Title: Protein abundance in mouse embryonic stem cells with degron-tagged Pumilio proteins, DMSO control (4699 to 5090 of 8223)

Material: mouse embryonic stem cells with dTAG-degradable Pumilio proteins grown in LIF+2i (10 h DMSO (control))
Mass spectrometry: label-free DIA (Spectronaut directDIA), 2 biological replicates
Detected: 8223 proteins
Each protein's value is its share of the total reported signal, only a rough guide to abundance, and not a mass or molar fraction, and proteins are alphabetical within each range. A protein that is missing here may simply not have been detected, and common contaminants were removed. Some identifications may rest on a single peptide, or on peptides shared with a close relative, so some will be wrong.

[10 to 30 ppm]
Abcb1b
Abl2
Acacb
Actr3b
Aff4
Agfg2
Akap9
Akt2
Alas1
Aldh1b1
Alkbh2
Amd2/Amd1
Anapc16
Angel2
Ankrd11
Ankrd46
Anpep
Anxa1
Apaf1
Appbp2
Arf2
Arhgap12
Arhgap19
Arid1b
Asxl2
Atf2
Atg7
Atn1
Atp13a3
Atp6v0a2
Atp9a
Atpaf2
Atxn7l3b
Banp
Bcl7a
Bcor
Bhmt
Bloc1s1
Bloc1s4
Brd9
C2cd5
Caskin2
Casp6
Cbs
Ccdc134
Ccdc14
Ccdc51
Ccdc61
Ccdc88c
Ccnt1
Cd151
Cd38
Cdan1
Cdk13
Cdk8
Cenph
Cenpt
Cep85
Cers2
Chchd1
Churc1
Cilk1
Cisd2
Clk2
Cln8
Cnnm3
Col4a1
Commd4
Cox6b2
Crbn
Ctnnal1
Cttnbp2nl
Cuedc2
Cxadr
Cyb5r4
Cyhr1
Cyp2s1
Dbr1
Ddx28
Ddx59
Depdc7
Dffa
Dgka
Dhdh
Dhx32
Dlc1
Dlg3
Dmtn
Dmwd
Dnai7
Dse
Dtd1
Dtl
Dus1l
Dxo
Dync2i2
Eef2kmt
Eif2ak2
Elp4
Emsy
Epb41l5
Epcam
Epdr1
Ercc2
Ercc4
Ergic2
Eri3
Etv6
Evi5
Exo1
Exoc6b
Exog
Fam110b
Fam117b
Fam177a1
Fam210a
Fam32a
Fancd2
Farp1
Fhl1
Fkbp15
Fnbp1l
Fndc3b
Foxk2
FRRS1
Galnt7
Gatad1
Get1
Gigyf1
Gipc2
Git2
Glrx2
Gne
Gopc
Gosr2
Gpatch8
Gprasp1
Gtpbp6
H2-Eb1
Heatr5b
Herc2
Hltf
Hm13
Hrob
Hs2st1
Hsdl2
Hspa1b
Hus1
Ibtk
Icmt
Ift81
Immp2l
Ing4
Inpp5b
Ints14
Isca1
Itgb5
Jtb
Jund
Kank3
Kansl1
Kat2a
Kcmf1
Kctd13
Kctd20
Kdm5a
Kgd4
Khdrbs3
Kif1b
Klf13
Knstrn
Lamb1
Lpar1
Lpin1
Lrch2
Macrod1
Maoa
Map1b
Map3k7
Map4k5
Mapk9
Mapre2
Mbtd1
Med23
Med6
Mettl13
Mettl4
Mettl6
Mib1
Mif4gd
Mindy3
Mlst8
Mrpl48
Mrpl54
Mrps6
Msi1
Myo19
Mzt2
Nanp
Nars2
Nbr1
Ndufaf1
Nek4
Nemp1
Nenf
Nfkb2
Nfya
Ngrn
Nkiras2
Nmnat1
Nova1
Npr3
Nradd
Nsd3
Nsrp1
Numbl
Ogfod3
Ogfr
Papolg
Pard3
Pbx2
Pdrg1
Pex1
Pex10
Pex11b
Pex6
Pex7
Pgm1
Phf6
Pip5k1c
Pla2g6
Plaat3
Plekhg3
Plekhh1
Plekhm1
Polr3e
Polrmt
Ppef2
Ppp1r18
Ppp1r9b
Prr14
Pten
Ptprf
Q3TQI7 – Splicing factor C9orf78 homolog
Q9CWU4 – UPF0690 protein C1orf52 homolog
R3hdm4
Rab3gap1
Rabl6
Rad18
Rad51ap1
Rad54l
Ralgapa2
Rap2a
Rbm15b
Rbm33
Rbm45
Rbmx2
Rcan1
Recql
Recql5
Reep4
Rela
Rfx1
Rhbdf2
Rimoc1
Ripk4
Rmnd5a
Rnaseh1
Rnf115
Rnf25
Rnf31
Ror2
Rpia
Rps6kb1
Rpusd2
Rsrc1
Rtkn2
Rufy3
S100a6
Sap25
Sapcd2
Saraf
Scarb1
Scnm1
Sec14l1
Sec22a
Senp6
Sesn2
Setdb2
Sgk1
Sgo1
Sgpp1
Shprh
Sik3
Sike1
Sirt6
Ska1
Skp2
Slc1a4
Slc25a16
Slc39a7
Slc4a10
Slu7
Smc1b
Smg9
Smyd2
Snapc1
Snx10
Snx30
Sos1
Spag5
Spart
Spdl1
Stat3
Stim1
Stx18
Stxbp1
Styxl2
Sufu
Sulf2
Surf2
Syne1
Sypl1
Tada3
Tbc1d1
Tbc1d23
Tbcel
Tcf3
Telo2
Tes
Them4
Thtpa
Tle5
Tmbim4
Tmc6
Tmed2
Tmem259
Tmem59
Tmem63b
Tmod2
Topors
Trappc11
Trdmt1
Trhde
Triap1
Tsc2
Tspan9
Tsr2
Tsr3
Ttc9c
Tubg1
Tusc3
Txndc15
Txnip
Tyw3
Ube2f
Ubn2
Uimc1
Uqcc1
Urm1
Uros
Usp1
Usp3
Usp46
Uxs1
Vps11
Vps18
Vps33a
Vps33b
Wdr26
Wdr45b
Wdr55
Wdr73
Wdr91
Xiap
Xpc
Xrn1
Xylb
Yipf3
Yju2
Zcchc9
Zfand5
Zfp120
Zfx
Zfyve26
Znf385a
Znf431
Znf518a
Znf518b
Znf609
Znf687
Znf771